## KCNE5, potassium voltage-gated channel subfamily E regulatory subunit 5, Sus scrofa

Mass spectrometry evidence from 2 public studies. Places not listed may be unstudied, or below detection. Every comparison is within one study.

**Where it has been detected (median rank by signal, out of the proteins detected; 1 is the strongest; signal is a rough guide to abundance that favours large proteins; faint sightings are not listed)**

  longissimus dorsi muscle  rank 3000 of 5100 (1 study)
  pancreatic ductal organoids  rank 4500 of 8300 (1 study)

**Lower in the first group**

  longissimus dorsi muscle of large-body Lijiang pigs; 6 months vs 0 months old, large-body Lijiang pigs: quantified only in large 0 mo (n=3)
  longissimus dorsi muscle of small-body Lijiang pigs; 6 months vs 0 months old, small-body Lijiang pigs: quantified only in small 0 mo (n=3)